## Escherichia coli minC – Septum site-determining protein MinC

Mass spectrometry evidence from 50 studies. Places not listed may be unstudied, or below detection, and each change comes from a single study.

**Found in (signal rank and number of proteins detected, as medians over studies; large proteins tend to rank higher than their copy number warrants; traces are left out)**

• cultured cells (Escherichia coli with Escherichia virus T7) — no. 900 of 2700 (1 study)
• cultured cells — no. 920 of 1900 (43 studies, middle half 790 to 1100)
• biofilm — no. 1200 of 2100 (2 studies)
• cultured cells (Escherichia coli with Escherichia phage hildybeyeler) — no. 1300 of 2400 (1 study)

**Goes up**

• periplasmic hGH production (PhoA signal peptide) vs empty vector, in Escherichia coli W3110 Δrha cells carrying a rhamnose-inducible expression vector, grown in LB: quantified only in PhoA-hGH (n=3)
• 90 min outgrowth vs stationary phase (0 min), in Escherichia coli K-12 cells growing in LB: 5.8-fold (n=2)
• 2,2'-dipyridyl (iron chelation) vs no chelator, in tusA deletion, in Escherichia coli BW25113 cells grown anaerobically in LB with nitrate: quantified only in ΔtusA + dipyridyl (n=3)

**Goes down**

• editing-deficient IleRS vs wild-type IleRS, both with clpB deletion and norvaline added, in Escherichia coli K-12 cells: 1.5-fold (n=4)
• hfq deletion vs wild type, in Escherichia coli K-12 MG1655 cells grown in Gutnick minimal medium and nitrogen-starved for 24 h: 2.7-fold (n=3)